Chitinase domain-containing protein 1 (CHID1), Equus caballus [A0A3Q2I2N3]

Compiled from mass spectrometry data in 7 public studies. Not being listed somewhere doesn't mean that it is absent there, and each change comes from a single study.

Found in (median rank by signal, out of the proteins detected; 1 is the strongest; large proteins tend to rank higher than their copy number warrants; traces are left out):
endometrium; #700 of 2000 (1 study)
myofibroblasts; #970 of 3200 (1 study)
left atrium; #1300 of 3100 (3 studies, 1200 to 2100)
articular cartilage; #1300 of 3000 (1 study)
left ventricle; #1600 of 3600 (2 studies, 1100 to 2100)
right ventricle; #1900 of 4600 (1 study)
right atrium; #1800 of 3900 (2 studies, 1300 to 2300)
superficial digital flexor tendon; #2500 of 4600 (1 study)
deep digital flexor tendon; #2400 of 3900 (1 study)
common digital extensor tendon; #2500 of 3800 (1 study)